# Rattus norvegicus Pnpo, Pyridoxine-5'-phosphate oxidase

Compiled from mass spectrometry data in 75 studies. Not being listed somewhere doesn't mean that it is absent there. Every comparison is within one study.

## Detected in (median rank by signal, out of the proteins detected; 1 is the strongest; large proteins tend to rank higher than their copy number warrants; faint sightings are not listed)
* kidney tubules: rank 1000 of 5900 (1 study)
* left ventricle: rank 970 of 5400 (1 study)
* cardiomyocytes: rank 850 of 4000 (3 studies, 800 to 2500)
* liver: rank 780 of 3000 (14 studies, middle half 700 to 1000)
* heart: rank 800 of 3100 (12 studies, middle half 560 to 1100)
* trigeminal ganglion: rank 1000 of 4800 (1 study)
* kidney: rank 930 of 4000 (6 studies, 730 to 1900)
* right ventricle: rank 1100 of 5300 (1 study)
* medial prefrontal cortex: rank 1100 of 4500 (1 study)
* PC12 cells: rank 880 of 2900 (2 studies, 700 to 1100)
* bronchoalveolar lavage fluid: rank 560 of 1100 (1 study)
* spinal cord: rank 1300 of 5500 (4 studies, 770 to 1600)
* medial amygdala: rank 1200 of 4500 (1 study)
* cerebellar white matter: rank 1300 of 4900 (1 study)
* right atrium: rank 1400 of 5700 (1 study)
* left atrium: rank 1400 of 5600 (1 study)
* heart left ventricle: rank 1100 of 3300 (4 studies, 900 to 1900)
* visual cortex: rank 930 of 1900 (1 study)
* spleen: rank 1100 of 2600 (1 study)
* ependymal cells: rank 740 of 1100 (1 study)
* hippocampus: rank 1500 of 4600 (8 studies, middle half 1300 to 1800)
* brain: rank 1300 of 3100 (8 studies, middle half 1100 to 1300)
* glomerulus: rank 1800 of 6200 (1 study)
* frontal cortex: rank 1800 of 5800 (2 studies, 740 to 2800)
* lung: rank 1700 of 5100 (3 studies, 1400 to 3500)
* urine: rank 1000 of 1900 (1 study)
* heart ventricle: rank 1100 of 2100 (1 study)
* NR8383 cells: rank 1900 of 6000 (1 study)
* primary hepatocytes: rank 1200 of 2200 (1 study)
* neocortex: rank 1600 of 3300 (1 study)
* nucleus accumbens: rank 2300 of 5900 (2 studies, 2000 to 2600)
* cerebellum molecular layer: rank 2100 of 5100 (1 study)
* testis: rank 2100 of 4200 (2 studies, 1900 to 2300)
* lateral septum: rank 2100 of 3800 (1 study)
* prostate: rank 2600 of 3900 (1 study)
* cultured neuronal cells: rank 3300 of 6300 (1 study)
* INS-1E cells: rank 4500 of 10000 (1 study)
* cortical neurons: rank 3200 of 4700 (1 study)
* primitive heart tube: rank 4100 of 7100 (1 study)
* neurointermediate lobe of pituitary: rank 4200 of 7400 (2 studies, 3900 to 4600)
* heart primordium: rank 4700 of 7200 (1 study)

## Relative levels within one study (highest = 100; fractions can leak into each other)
* heart 100, liver 74, kidney 52, brain 28, down to testis 7
* kidney 100, lung 27, testis 19, skeletal muscle 12
* microvascular fragment spheroids 100, angiotumoroids 49
* fractions of INS-1E cells: cytoplasm 100, whole 31, membranes 6

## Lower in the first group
* angiotumoroid (tumor cells plus microvascular fragments) vs microvascular fragment spheroid [angiotumoroids of primary rat breast tumor cells co-cultured with adipose-derived microvascular fragments in low-attachment culture vs spheroids of rat adipose-derived microvascular fragments grown in low-attachment culture]: 2x (n=4)
* bile acid diet (1% w/w, 10 days) vs control diet [colonic epithelial cells isolated from male Wistar Munich rats]: 1.3x (n=5)
* Tbx18 transduction vs GFP transduction [neonatal rat ventricular myocytes in culture]: 1.6x (n=5)

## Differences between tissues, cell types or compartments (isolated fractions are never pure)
* brain vs liver [Rattus norvegicus]: 1.7x lower (n=3)
* cytoplasm vs total lysate [Rattus norvegicus INS-1E cells]: 2.4x higher (n=3)
* membrane fraction vs total lysate [Rattus norvegicus INS-1E cells]: 6.1x lower (n=3)
* kidney vs lung [Rattus norvegicus]: 5x higher (n=8, technical repeats)
* tubules vs glomeruli, after ex vivo perifusion [Rattus norvegicus]: 3.9x higher (n=3)
* left atrium vs left ventricle [heart tissue of rats]: 1.9x lower (n=3)
* liver vs brain [Rattus norvegicus]: 2.5x higher (n=8, technical repeats)
* lung vs kidney [Rattus norvegicus]: 3.9x lower (n=4)
* skeletal muscle vs heart [Rattus norvegicus]: 9.3x lower (n=8, technical repeats)
* leg muscle vs kidney [Rattus norvegicus]: 7x lower (n=4)
* testis vs liver, both fresh frozen [Rattus norvegicus]: 6.2x lower (n=4)
* testis vs kidney [Rattus norvegicus]: 5.1x lower (n=4)
* testis vs liver [Rattus norvegicus]: 4.2x lower (n=3)